# C13B7.6 (Uncharacterized protein), Caenorhabditis elegans

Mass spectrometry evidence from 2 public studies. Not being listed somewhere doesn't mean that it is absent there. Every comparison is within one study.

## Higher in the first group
• UV-B (60 mJ/cm2, 6 h) vs mock treatment — whole L1 larvae of Caenorhabditis elegans lin-52(n771) mutants — 1.6x (n=5)
• day 5 vs day 1 of adulthood, wild type — whole adult C. elegans worms — 1.7x (n=4)
• daf-2(e1370) vs wild type, both at day 15 of adulthood — whole adult C. elegans worms — 2.6x (n=4)